== Pleurotus ostreatus mycelium grown under white light compared with darkness ==

Pleurotus ostreatus (strain LGAM 1123) mycelium was grown in submerged liquid culture for four days under white light or in darkness, and whole-cell proteomes were compared by data-independent LC-MS/MS. Fungi sense light through photoreceptors such as the blue-light White Collar complex, red-light phytochromes and opsins, which can redirect metabolism without necessarily changing growth.

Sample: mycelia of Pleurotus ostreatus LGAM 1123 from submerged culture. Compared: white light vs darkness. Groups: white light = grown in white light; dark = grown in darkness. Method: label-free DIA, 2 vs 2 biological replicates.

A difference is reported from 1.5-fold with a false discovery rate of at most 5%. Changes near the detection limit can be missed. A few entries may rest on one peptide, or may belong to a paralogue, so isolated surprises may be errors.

Of 3648 proteins tested, 1 was higher and none lower in “white light” than in “dark”.

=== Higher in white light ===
• PLEOSDRAFT_1062286 Epimerase domain-containing protein [A0A067NPI1]	3.3×, 2/2 agree, q=0.03

One protein, an uncharacterized epimerase-domain protein of the NAD-dependent sugar epimerase/dehydratase type, rises clearly in white light. The same protein also rises under blue and green light, pointing to a general light response and not one specific to white light.